Phenylalanylglutamic acid

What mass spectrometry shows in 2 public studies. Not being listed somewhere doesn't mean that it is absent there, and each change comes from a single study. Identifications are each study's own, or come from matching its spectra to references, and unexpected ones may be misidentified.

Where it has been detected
• blood plasma (Homo sapiens) [1 study]
• blood serum (Homo sapiens) [1 study]
• red blood cells (Homo sapiens) [1 study]